**Proteins in conditioned medium of human adipocytes differentiated from adipose-derived stem cells (control siRNA) (rows 1–316 of 1580)**

Human adipose-derived stem cells were differentiated into adipocytes in culture and transfected with a control siRNA against GFP. The medium conditioned by the cells was collected, and its proteins were precipitated and identified by label-free mass spectrometry. This describes what cultured human adipocytes release into their surroundings.

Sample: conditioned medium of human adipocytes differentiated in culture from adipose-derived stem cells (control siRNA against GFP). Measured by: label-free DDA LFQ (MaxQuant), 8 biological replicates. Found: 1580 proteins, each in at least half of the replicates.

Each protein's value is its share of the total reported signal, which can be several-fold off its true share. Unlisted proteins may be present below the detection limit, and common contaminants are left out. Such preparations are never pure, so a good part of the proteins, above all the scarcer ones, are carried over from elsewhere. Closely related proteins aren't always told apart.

| gene | protein | abundance (%) | known location |
| --- | --- | --- | --- |
| COL1A1 | Collagen alpha-1(I) chain | 8.3 | secreted and extracellular space |
| APOE | Apolipoprotein E | 6.3 | secreted and extracellular space |
| COL3A1 | Collagen alpha-1(III) chain | 5.8 | secreted and extracellular space |
| COL1A2 | Collagen alpha-2(I) chain | 5.6 | secreted and extracellular space |
| FN1 | Fibronectin | 4.4 | secreted and extracellular space |
| COL6A1 | Collagen alpha-1(VI) chain | 4.3 | secreted and extracellular space |
| VIM | Vimentin | 3.6 | cytoplasm and cytoskeleton |
| COL6A3 | Collagen alpha-3(VI) chain | 2.1 | secreted and extracellular space |
| HSPG2 | Basement membrane-specific heparan sulfate proteoglycan core protein | 2 | secreted and extracellular space |
| CFD | Complement factor D | 1.9 | secreted |
| SERPINF1 | Pigment epithelium-derived factor | 1.9 | secreted and melanosome |
| C3 | Complement C3 | 1.7 | secreted and cell surface |
| COL12A1 | Collagen alpha-1(XII) chain | 1.5 | secreted and extracellular space |
| SPARC | SPARC | 1.3 | secreted and extracellular space |
| FABP4 | Fatty acid-binding protein, adipocyte | 1.2 | cytoplasm and nucleus |
| COL4A2 | Collagen alpha-2(IV) chain | 1.1 | secreted and extracellular space |
| MMP2 | 72 kDa type IV collagenase | 1.1 | secreted and extracellular space |
| COL4A1 | Collagen alpha-1(IV) chain | 0.96 | secreted and extracellular space |
| LAMA4 | Laminin subunit alpha-4 | 0.9 | secreted and extracellular space |
| LMNA | Prelamin-A/C | 0.89 | nucleus and nucleoplasm |
| COL5A2 | Collagen alpha-2(V) chain | 0.83 | secreted and extracellular space |
| COL6A2 | Collagen alpha-2(VI) chain | 0.82 | secreted and extracellular space |
| LAMC1 | Laminin subunit gamma-1 | 0.8 | secreted and extracellular space |
| TIMP1 | Metalloproteinase inhibitor 1 | 0.79 | secreted |
| GSN | Gelsolin | 0.74 | cytoplasm and cytoskeleton |
| LGALS3BP | Galectin-3-binding protein | 0.67 | secreted and extracellular space |
| FBN1 | Fibrillin-1 | 0.66 | secreted and extracellular space |
| LAMB1 | Laminin subunit beta-1 | 0.65 | secreted and extracellular space |
| LDHA | L-lactate dehydrogenase A chain | 0.57 | cytoplasm |
| FSTL1 | Follistatin-related protein 1 | 0.57 | secreted |
| SERPINE1 | Plasminogen activator inhibitor 1 | 0.57 | secreted |
| DCN | Decorin | 0.56 | secreted and extracellular space |
| ADIPOQ | Adiponectin | 0.53 | secreted |
| POSTN | Periostin | 0.53 | Golgi and secreted |
| COL5A3 | Collagen alpha-3(V) chain | 0.51 | secreted and extracellular space |
| TNC | Tenascin | 0.45 | secreted and extracellular space |
| ACTG1 | Actin, cytoplasmic 2 | 0.44 | cytoplasm and cytoskeleton |
| ADH1B/ADH1A | All-trans-retinol dehydrogenase [NAD(+)] ADH1B | 0.43 | cytoplasm |
| COL5A1 | Collagen alpha-1(V) chain | 0.42 | secreted and extracellular space |
| LGALS1 | Galectin-1 | 0.4 | secreted and extracellular space |
| FLNA | Filamin-A | 0.39 | cytoplasm and cell cortex |
| CST3 | Cystatin-C | 0.39 | secreted |
| LUM | Lumican | 0.38 | secreted and extracellular space |
| CHI3L2 | Chitinase-3-like protein 2 | 0.36 | secreted |
| EFEMP1 | EGF-containing fibulin-like extracellular matrix protein 1 | 0.35 | secreted and extracellular space |
| TIMP2 | Metalloproteinase inhibitor 2 | 0.35 | secreted |
| CLU | Clusterin | 0.34 | secreted and cytoplasm |
| PCOLCE | Procollagen C-endopeptidase enhancer 1 | 0.32 | secreted |
| C1R | Complement C1r subcomponent | 0.31 | secreted and cell surface |
| ALDOA | Fructose-bisphosphate aldolase A | 0.31 | cytoplasm and myofibril |
| TGFBI | Transforming growth factor-beta-induced protein ig-h3 | 0.31 | secreted and extracellular space |
| COL15A1 | Collagen alpha-1(XV) chain | 0.3 | secreted and extracellular space |
| FABP5 | Fatty acid-binding protein 5 | 0.3 | cytoplasm and nucleus |
| LAMB2 | Laminin subunit beta-2 | 0.29 | secreted and extracellular space |
| NID1 | Nidogen-1 | 0.28 | secreted and extracellular space |
| C1S | Complement C1s subcomponent | 0.27 | secreted and cell surface |
| ACTN1 | Alpha-actinin-1 | 0.27 | cytoplasm and cytoskeleton |
| B2M | Beta-2-microglobulin | 0.26 | secreted and cell surface |
| SERPINH1 | Serpin H1 | 0.26 | endoplasmic reticulum |
| PTX3 | Pentraxin-related protein PTX3 | 0.26 | secreted |
| PPIB | Peptidyl-prolyl cis-trans isomerase B | 0.25 | virion and endoplasmic reticulum |
| TPI1 | Triosephosphate isomerase | 0.24 | cytoplasm |
| PDIA3 | Protein disulfide-isomerase A3 | 0.24 | endoplasmic reticulum and melanosome |
| FBN2 | Fibrillin-2 | 0.24 | secreted and extracellular space |
| SERPINE2 | Glia-derived nexin | 0.24 | secreted and extracellular space |
| P4HB | Protein disulfide-isomerase | 0.24 | endoplasmic reticulum and melanosome |
| PXDN | Peroxidasin homolog | 0.24 | secreted and extracellular space |
| AZGP1 | Zinc-alpha-2-glycoprotein | 0.23 | secreted |
| ECM1 | Extracellular matrix protein 1 | 0.23 | secreted and extracellular space |
| YWHAE | 14-3-3 protein epsilon | 0.23 | nucleus and cytoplasm |
| HSP90AB1 | Heat shock protein HSP 90-beta | 0.23 | cytoplasm and melanosome |
| SVEP1 | Sushi, von Willebrand factor type A, EGF and pentraxin domain-containing protein 1 | 0.22 | secreted and nucleus |
| FBLN2 | Fibulin-2 | 0.22 | secreted and extracellular space |
| SPTAN1 | Spectrin alpha chain, non-erythrocytic 1 | 0.22 | cytoplasm and cytoskeleton |
| HSPA5 | Endoplasmic reticulum chaperone BiP | 0.22 | endoplasmic reticulum and melanosome |
| VCL | Vinculin | 0.21 | cell membrane and cell junction |
| LDHB | L-lactate dehydrogenase B chain | 0.2 | cytoplasm and mitochondrion |
| CALR | Calreticulin | 0.19 | endoplasmic reticulum and cytoplasm |
| PRDX6 | Peroxiredoxin-6 | 0.19 | cytoplasm and lysosome |
| C4B | Complement C4-B | 0.19 | secreted and synapse |
| PFN1 | Profilin-1 | 0.19 | cytoplasm and cytoskeleton |
| TKT | Transketolase | 0.18 |  |
| THBS1 | Thrombospondin-1 | 0.18 | secreted and cell surface |
| IGFBP5 | Insulin-like growth factor-binding protein 5 | 0.18 | secreted and cytoplasm |
| ENO1 | Alpha-enolase | 0.18 | cytoplasm and cell membrane |
| PTGDS | Prostaglandin-H2 D-isomerase | 0.18 | rough endoplasmic reticulum and nucleus |
| QSOX1 | Sulfhydryl oxidase 1 | 0.18 | Golgi and secreted |
| PLEC | Plectin | 0.18 | cytoplasm and cytoskeleton |
| SPTBN1 | Spectrin beta chain, non-erythrocytic 1 | 0.17 | cytoplasm and cytoskeleton |
| MSN | Moesin | 0.17 | cell membrane and cytoplasm |
| IGFBP7 | Insulin-like growth factor-binding protein 7 | 0.17 | secreted |
| PSAP | Prosaposin | 0.17 | lysosome and secreted |
| ENPP2 | Autotaxin | 0.17 | secreted |
| CHRDL1 | Chordin-like protein 1 | 0.17 | secreted |
| YWHAZ | 14-3-3 protein zeta/delta | 0.16 | cytoplasm and melanosome |
| FASN | Fatty acid synthase | 0.16 | cytoplasm and melanosome |
| LPL | Lipoprotein lipase | 0.16 | cell membrane and secreted |
| SOD3 | Extracellular superoxide dismutase [Cu-Zn] | 0.15 | secreted and extracellular space |
| TPM4 | Tropomyosin alpha-4 chain | 0.15 | cytoplasm and cytoskeleton |
| GPD1 | Glycerol-3-phosphate dehydrogenase [NAD(+)], cytoplasmic | 0.15 | cytoplasm |
| HSP90B1 | Endoplasmin | 0.15 | endoplasmic reticulum and sarcoplasmic reticulum lumen |
| HTRA1 | Serine protease HTRA1 | 0.15 | cell membrane and secreted |
| PLTP | Phospholipid transfer protein | 0.14 | secreted and nucleus |
| PEBP1 | Phosphatidylethanolamine-binding protein 1 | 0.14 | cytoplasm |
| PRDX1 | Peroxiredoxin-1 | 0.14 | cytoplasm and melanosome |
| HSPA8 | Heat shock cognate 71 kDa protein | 0.14 | cytoplasm and melanosome |
| BGN | Biglycan | 0.14 | secreted and extracellular space |
| MFAP4 | Microfibril-associated glycoprotein 4 | 0.14 | secreted and extracellular space |
| COL18A1 | Collagen alpha-1(XVIII) chain | 0.14 | secreted and extracellular space |
| ACACB | Acetyl-CoA carboxylase 2 | 0.13 | mitochondrion |
| PLIN4 | Perilipin-4 | 0.13 | cell membrane and cytoplasm |
| CTSD | Cathepsin D | 0.13 | lysosome and melanosome |
| CHI3L1 | Chitinase-3-like protein 1 | 0.13 | secreted and extracellular space |
| MDH1 | Malate dehydrogenase, cytoplasmic | 0.13 | cytoplasm and cytosol |
| PGAM1 | Phosphoglycerate mutase 1 | 0.13 |  |
| PLOD1 | Procollagen-lysine,2-oxoglutarate 5-dioxygenase 1 | 0.13 | rough endoplasmic reticulum membrane |
| VCP | Transitional endoplasmic reticulum ATPase | 0.12 | cytoplasm and cytosol |
| GPI | Glucose-6-phosphate isomerase | 0.12 | cytoplasm and secreted |
| FLNC | Filamin-C | 0.12 | cytoplasm and membrane |
| CALU | Calumenin | 0.12 | endoplasmic reticulum and Golgi |
| GDI2 | Rab GDP dissociation inhibitor beta | 0.12 | cytoplasm and membrane |
| SOD2 | Superoxide dismutase [Mn], mitochondrial | 0.12 | mitochondrion |
| COL14A1 | Collagen alpha-1(XIV) chain | 0.12 | secreted and extracellular space |
| YWHAB | 14-3-3 protein beta/alpha | 0.11 | cytoplasm and melanosome |
| DPYSL2 | Dihydropyrimidinase-related protein 2 | 0.11 | cytoplasm and cytosol |
| EMILIN1 | EMILIN-1 | 0.11 | secreted and extracellular space |
| ACTN4 | Alpha-actinin-4 | 0.11 | nucleus and cytoplasm |
| PKM | Pyruvate kinase PKM | 0.11 | cytoplasm and nucleus |
| LGALS3 | Galectin-3 | 0.11 | cytoplasm and nucleus |
| YWHAG | 14-3-3 protein gamma | 0.1 | cytoplasm and cytosol |
| NID2 | Nidogen-2 | 0.099 | secreted and extracellular space |
| IGFBP3 | Insulin-like growth factor-binding protein 3 | 0.098 | secreted and nucleus |
| HSP90AA1 | Heat shock protein HSP 90-alpha | 0.096 | nucleus and cytoplasm |
| NME1 | Nucleoside diphosphate kinase A | 0.095 | cytoplasm and nucleus |
| LAMA2 | Laminin subunit alpha-2 | 0.094 | secreted and extracellular space |
| RCN1 | Reticulocalbin-1 | 0.094 | endoplasmic reticulum |
| PPM1F | Protein phosphatase 1F | 0.092 |  |
| PGD | 6-phosphogluconate dehydrogenase, decarboxylating | 0.091 | cytoplasm |
| FBLN1 | Fibulin-1 | 0.09 | secreted and extracellular space |
| LOXL2 | Lysyl oxidase homolog 2 | 0.09 | secreted and extracellular space |
| NUCB1 | Nucleobindin-1 | 0.09 | Golgi and cytoplasm |
| PARK7 | Parkinson disease protein 7 | 0.089 | cell membrane and cytoplasm |
| CD248 | Endosialin | 0.088 | membrane |
| SEMA3G | Semaphorin-3G | 0.088 | secreted |
| GSTP1 | Glutathione S-transferase P | 0.087 | cytoplasm and mitochondrion |
| LRP1 | Prolow-density lipoprotein receptor-related protein 1 | 0.085 | cell membrane and membrane |
| GAPDH | Glyceraldehyde-3-phosphate dehydrogenase | 0.081 | cytoplasm and cytosol |
| AKR1C1 | Aldo-keto reductase family 1 member C1 | 0.079 | cytoplasm and cytosol |
| CFH | Complement factor H | 0.079 | secreted |
| DPT | Dermatopontin | 0.079 | secreted and extracellular space |
| CCDC80 | Coiled-coil domain-containing protein 80 | 0.078 | secreted and extracellular space |
| EEF2 | Elongation factor 2 | 0.078 | cytoplasm and nucleus |
| VAT1 | Synaptic vesicle membrane protein VAT-1 homolog | 0.078 | cytoplasm and mitochondrion |
| MDH2 | Malate dehydrogenase, mitochondrial | 0.078 | mitochondrion |
| MMP8 | Neutrophil collagenase | 0.078 | cytoplasmic granule and secreted |
| IGFBP4 | Insulin-like growth factor-binding protein 4 | 0.077 | secreted |
| PRDX2 | Peroxiredoxin-2 | 0.077 | cytoplasm |
| ANPEP | Aminopeptidase N | 0.074 | cell membrane |
| HNRNPA1/HNRNPA1L2 | Heterogeneous nuclear ribonucleoprotein A1 | 0.074 | nucleus and cytoplasm |
| TXNDC5 | Thioredoxin domain-containing protein 5 | 0.072 | endoplasmic reticulum |
| ARHGDIA | Rho GDP-dissociation inhibitor 1 | 0.069 | cytoplasm |
| MYH9 | Myosin-9 | 0.069 | cytoplasm and cytoskeleton |
| SPOCK1 | Testican-1 | 0.068 | secreted and extracellular space |
| PDIA6 | Protein disulfide-isomerase A6 | 0.067 | endoplasmic reticulum and cell membrane |
| SDF4 | 45 kDa calcium-binding protein | 0.065 | Golgi and cytoplasm |
| MFAP5 | Microfibrillar-associated protein 5 | 0.065 | secreted and extracellular space |
| TLN1 | Talin-1 | 0.064 | cell projection and ruffle membrane |
| VCAN | Versican core protein | 0.062 | secreted and extracellular space |
| PDIA4 | Protein disulfide-isomerase A4 | 0.061 | endoplasmic reticulum and melanosome |
| LTBP2 | Latent-transforming growth factor beta-binding protein 2 | 0.061 | secreted and extracellular space |
| SERPING1 | Plasma protease C1 inhibitor | 0.06 | secreted |
| CSTB | Cystatin-B | 0.058 | cytoplasm and nucleus |
| SOD1 | Superoxide dismutase [Cu-Zn] | 0.057 | cytoplasm and nucleus |
| PGK1 | Phosphoglycerate kinase 1 | 0.057 | cytoplasm and cytosol |
| GASK1B | Golgi-associated kinase 1B | 0.057 | Golgi |
| SELENBP1 | Methanethiol oxidase | 0.056 | nucleus and cytoplasm |
| UGP2 | UTP--glucose-1-phosphate uridylyltransferase | 0.055 | cytoplasm |
| ITIH5 | Inter-alpha-trypsin inhibitor heavy chain H5 | 0.054 | secreted |
| AHNAK | Neuroblast differentiation-associated protein AHNAK | 0.054 | nucleus |
| ISLR | Immunoglobulin superfamily containing leucine-rich repeat protein | 0.052 | secreted |
| HSPB6 | Heat shock protein beta-6 | 0.052 | cytoplasm and nucleus |
| TALDO1 | Transaldolase | 0.051 | nucleus and cytoplasm |
| GBE1 | 1,4-alpha-glucan-branching enzyme | 0.051 |  |
| TAGLN | Transgelin | 0.051 | cytoplasm |
| ITGBL1 | Integrin beta-like protein 1 | 0.05 | secreted |
| CFL1 | Cofilin-1 | 0.049 | nucleus and cytoplasm |
| SPON2 | Spondin-2 | 0.049 | secreted and extracellular space |
| NPC2 | NPC intracellular cholesterol transporter 2 | 0.048 | secreted and endoplasmic reticulum |
| GALNT2 | Polypeptide N-acetylgalactosaminyltransferase 2 | 0.047 | Golgi and secreted |
| CLSTN1 | Calsyntenin-1 | 0.046 | postsynaptic cell membrane and endoplasmic reticulum |
| THBS2 | Thrombospondin-2 | 0.046 |  |
| NME2/NME2P1 | Nucleoside diphosphate kinase B | 0.044 | cytoplasm and cell projection |
| S100A11 | Protein S100-A11 | 0.044 | cytoplasm and nucleus |
| ME1 | NADP-dependent malic enzyme | 0.043 | cytoplasm |
| PPIA | Peptidyl-prolyl cis-trans isomerase A | 0.043 | cytoplasm and secreted |
| OLFML3 | Olfactomedin-like protein 3 | 0.043 | secreted |
| HNRNPA2B1 | Heterogeneous nuclear ribonucleoproteins A2/B1 | 0.042 | nucleus and nucleoplasm |
| EFEMP2 | EGF-containing fibulin-like extracellular matrix protein 2 | 0.042 | secreted and extracellular space |
| BTD | Biotinidase | 0.042 | secreted and extracellular space |
| HEXA | Beta-hexosaminidase subunit alpha | 0.041 | lysosome |
| FTH1 | Ferritin heavy chain | 0.041 | cytoplasm and lysosome |
| CAVIN1 | Caveolae-associated protein 1 | 0.04 | membrane and caveola |
| SERPINB6 | Serpin B6 | 0.04 | cytoplasm |
| BMP1 | Bone morphogenetic protein 1 | 0.04 | Golgi and secreted |
| SH3BGRL3 | SH3 domain-binding glutamic acid-rich-like protein 3 | 0.039 | cytoplasm and cytosol |
| CLIC4 | Chloride intracellular channel protein 4 | 0.039 | cytoplasm and cytoskeleton |
| PGM1 | Phosphoglucomutase-1 | 0.039 | cytoplasm |
| FKBP1A | Peptidyl-prolyl cis-trans isomerase FKBP1A | 0.039 | cytoplasm and cytosol |
| GANAB | Neutral alpha-glucosidase AB | 0.039 | endoplasmic reticulum and Golgi |
| ANXA2/ANXA2P2 | Annexin A2 | 0.038 | secreted and extracellular space |
| MAN1A1 | Mannosyl-oligosaccharide 1,2-alpha-mannosidase IA | 0.038 | Golgi |
| S100A6 | Protein S100-A6 | 0.037 | nucleus and cytoplasm |
| PCOLCE2 | Procollagen C-endopeptidase enhancer 2 | 0.037 | secreted |
| EEF1A1P5/EEF1A1/EEF1A2 | Putative elongation factor 1-alpha-like 3 | 0.037 | cytoplasm |
| CPE | Carboxypeptidase E | 0.037 | cytoplasmic vesicle and secretory vesicle |
| H2AC20/H2AC18/H2AC14/… | Histone H2A type 2-C | 0.037 | nucleus and chromosome |
| CTSB | Cathepsin B | 0.037 | lysosome and melanosome |
| PSAT1 | Phosphoserine aminotransferase | 0.036 |  |
| MACF1 | Microtubule-actin cross-linking factor 1, isoforms 1/2/3/4/5 | 0.035 | cytoplasm and cytoskeleton |
| ANGPTL2 | Angiopoietin-related protein 2 | 0.035 | secreted |
| HSPA1B/HSPA1A | Heat shock 70 kDa protein 1B | 0.035 | cytoplasm and cytoskeleton |
| HSPB1 | Heat shock protein beta-1 | 0.035 | cytoplasm and nucleus |
| FBLN5 | Fibulin-5 | 0.035 | secreted and extracellular space |
| FKBP10 | Peptidyl-prolyl cis-trans isomerase FKBP10 | 0.034 | endoplasmic reticulum |
| ACTR3 | Actin-related protein 3 | 0.034 | cytoplasm and cytoskeleton |
| CRABP2 | Cellular retinoic acid-binding protein 2 | 0.034 | cytoplasm and endoplasmic reticulum |
| TNXB | Tenascin-X | 0.034 | secreted and extracellular space |
| PLS3 | Plastin-3 | 0.034 | cytoplasm |
| PRDX3 | Thioredoxin-dependent peroxide reductase, mitochondrial | 0.033 | mitochondrion and cytoplasm |
| COTL1 | Coactosin-like protein | 0.032 | cytoplasm and cytoskeleton |
| CLTC | Clathrin heavy chain 1 | 0.032 | cytoplasmic vesicle membrane and membrane |
| ACLY | ATP-citrate synthase | 0.032 | cytoplasm and cytosol |
| DPP7 | Dipeptidyl peptidase 2 | 0.032 | lysosome and cytoplasmic vesicle |
| UCHL1 | Ubiquitin carboxyl-terminal hydrolase isozyme L1 | 0.032 | cytoplasm and endoplasmic reticulum |
| FTL | Ferritin light chain | 0.032 | cytoplasmic vesicle and autophagosome |
| CKB | Creatine kinase B-type | 0.031 | cytoplasm and cytosol |
| MFAP2 | Microfibrillar-associated protein 2 | 0.031 | secreted and extracellular space |
| ELN | Elastin | 0.031 | secreted and extracellular space |
| PSMA7 | Proteasome subunit alpha type-7 | 0.031 | cytoplasm and nucleus |
| PRDX5 | Peroxiredoxin-5, mitochondrial | 0.03 | mitochondrion and cytoplasm |
| ERAP1 | Endoplasmic reticulum aminopeptidase 1 | 0.03 | endoplasmic reticulum |
| NCL | Nucleolin | 0.03 | nucleus and nucleolus |
| GM2A | Ganglioside GM2 activator | 0.03 | lysosome |
| PRDX4 | Peroxiredoxin-4 | 0.029 | cytoplasm and endoplasmic reticulum |
| LMNB2 | Lamin-B2 | 0.029 | nucleus |
| PSMA6 | Proteasome subunit alpha type-6 | 0.029 | cytoplasm and nucleus |
| FKBP9 | Peptidyl-prolyl cis-trans isomerase FKBP9 | 0.029 | endoplasmic reticulum |
| CD109 | CD109 antigen | 0.029 | cell membrane |
| RCN3 | Reticulocalbin-3 | 0.029 | endoplasmic reticulum |
| PSMA1 | Proteasome subunit alpha type-1 | 0.029 | cytoplasm and nucleus |
| NPM1 | Nucleophosmin | 0.029 | nucleus and nucleolus |
| PRKCSH | Glucosidase 2 subunit beta | 0.028 | endoplasmic reticulum |
| ASAH1 | Acid ceramidase | 0.028 | lysosome and secreted |
| COL8A1 | Collagen alpha-1(VIII) chain | 0.028 | secreted and extracellular space |
| GPC1 | Glypican-1 | 0.027 | cell membrane and endosome |
| CLIC1 | Chloride intracellular channel protein 1 | 0.027 | nucleus and cytoplasm |
| UBA52/RPS27A/UBB/… | Ubiquitin-ribosomal protein eL40 fusion protein | 0.027 | cytoplasm and nucleus |
| PODN | Podocan | 0.027 | secreted and extracellular space |
| GOT2 | Aspartate aminotransferase, mitochondrial | 0.027 | mitochondrion and cell membrane |
| EEF1G | Elongation factor 1-gamma | 0.027 |  |
| PGLS | 6-phosphogluconolactonase | 0.026 | cytoplasm |
| RRBP1 | Ribosome-binding protein 1 | 0.026 | endoplasmic reticulum |
| PLIN3 | Perilipin-3 | 0.026 | lipid droplet and endosome membrane |
| IDH1 | Isocitrate dehydrogenase [NADP] cytoplasmic | 0.026 | cytoplasm and cytosol |
| LOX | Protein-lysine 6-oxidase | 0.026 | secreted and extracellular space |
| ATP5F1B | ATP synthase F(1) complex subunit beta, mitochondrial | 0.026 | mitochondrion |
| ACY1 | Aminoacylase-1 | 0.026 | cytoplasm |
| RPLP0/RPLP0P6 | Large ribosomal subunit protein uL10 | 0.026 | nucleus and cytoplasm |
| ACTA1/ACTC1/ACTG2/… | Actin, alpha skeletal muscle | 0.025 | cytoplasm and cytoskeleton |
| YWHAQ | 14-3-3 protein theta | 0.025 | cytoplasm |
| UGGT1 | UDP-glucose:glycoprotein glucosyltransferase 1 | 0.025 | endoplasmic reticulum |
| AKR1B1 | Aldo-keto reductase family 1 member B1 | 0.025 | cytoplasm |
| ACAA2 | 3-ketoacyl-CoA thiolase, mitochondrial | 0.025 | mitochondrion |
| CTSZ | Cathepsin Z | 0.025 | lysosome |
| PYGB | Glycogen phosphorylase, brain form | 0.025 |  |
| ASS1 | Argininosuccinate synthase | 0.025 | cytoplasm and cytosol |
| ECHDC1 | Ethylmalonyl-CoA decarboxylase | 0.025 | cytoplasm and cytosol |
| KCTD12 | BTB/POZ domain-containing protein KCTD12 | 0.025 | presynaptic cell membrane and postsynaptic cell membrane |
| HEXB | Beta-hexosaminidase subunit beta | 0.024 | lysosome and cytoplasmic vesicle |
| TXN | Thioredoxin | 0.024 | nucleus and cytoplasm |
| MRC2 | C-type mannose receptor 2 | 0.024 | membrane |
| LTA4H | Leukotriene A-4 hydrolase | 0.024 | cytoplasm |
| ABI3BP | Target of Nesh-SH3 | 0.024 | secreted |
| PTPRG | Receptor-type tyrosine-protein phosphatase gamma | 0.024 | membrane |
| PSMA2 | Proteasome subunit alpha type-2 | 0.024 | cytoplasm and nucleus |
| APP | Amyloid-beta precursor protein | 0.024 | cell membrane and membrane |
| P3H1 | Prolyl 3-hydroxylase 1 | 0.024 | endoplasmic reticulum and secreted |
| CSF1 | Macrophage colony-stimulating factor 1 | 0.024 | cell membrane and secreted |
| P4HA1 | Prolyl 4-hydroxylase subunit alpha-1 | 0.024 | endoplasmic reticulum |
| HNRNPK | Heterogeneous nuclear ribonucleoprotein K | 0.023 | cytoplasm and nucleus |
| SCUBE3 | Signal peptide, CUB and EGF-like domain-containing protein 3 | 0.023 | secreted and cell surface |
| AP2A1 | AP-2 complex subunit alpha-1 | 0.023 | cell membrane and membrane |
| TXNRD1 | Thioredoxin reductase 1, cytoplasmic | 0.023 | cytoplasm and nucleus |
| PLOD3 | Multifunctional procollagen lysine hydroxylase and glycosyltransferase LH3 | 0.023 | rough endoplasmic reticulum and endoplasmic reticulum |
| FAH | Fumarylacetoacetase | 0.023 |  |
| CSPG4 | Chondroitin sulfate proteoglycan 4 | 0.023 | cell membrane and apical cell membrane |
| PSMB5 | Proteasome subunit beta type-5 | 0.022 | cytoplasm and nucleus |
| PAM | Peptidyl-glycine alpha-amidating monooxygenase | 0.022 | cytoplasmic vesicle and secretory vesicle membrane |
| TPM3 | Tropomyosin alpha-3 chain | 0.022 | cytoplasm and cytoskeleton |
| DAG1 | Dystroglycan 1 | 0.022 | secreted and extracellular space |
| NPEPPS | Puromycin-sensitive aminopeptidase | 0.022 | cytoplasm and cytosol |
| DDT/DDTL | D-dopachrome decarboxylase | 0.021 | cytoplasm |
| RNASE4 | Ribonuclease 4 | 0.021 | secreted |
| DDB1 | DNA damage-binding protein 1 | 0.021 | cytoplasm and nucleus |
| CALM3/CALM2/CALM1 | Calmodulin-3 | 0.021 | cytoplasm and cytoskeleton |
| APOD | Apolipoprotein D | 0.021 | secreted |
| NRP1 | Neuropilin-1 | 0.021 | secreted and mitochondrion |
| EIF5A/EIF5AL1 | Eukaryotic translation initiation factor 5A-1 | 0.021 | cytoplasm and nucleus |
| CAPG | Macrophage-capping protein | 0.021 | nucleus and cytoplasm |
| AK2 | Adenylate kinase 2, mitochondrial | 0.02 | mitochondrion |
| MYL6 | Myosin light polypeptide 6 | 0.02 |  |
| AIFM1 | Apoptosis-inducing factor 1, mitochondrial | 0.02 | mitochondrion and cytoplasm |
| MYDGF | Myeloid-derived growth factor | 0.02 | secreted and endoplasmic reticulum |
| PSMB1 | Proteasome subunit beta type-1 | 0.02 | cytoplasm and nucleus |
| OAF | Out at first protein homolog | 0.02 |  |
| PSMA5 | Proteasome subunit alpha type-5 | 0.02 | cytoplasm and nucleus |

Fibrillar and network collagens (types I, III, IV, V and VI), fibronectin and basement-membrane proteins such as perlecan and laminins dominate, so the medium reflects heavy extracellular matrix production. Adipocyte secretory products such as apolipoprotein E, adipsin (CFD), adiponectin and FABP4 are also prominent. Intracellular proteins such as vimentin, lamin A/C and glycolytic enzymes point to some release or leakage from cells into the medium. Values are each protein's share of the total protein signal in the medium, not absolute amounts.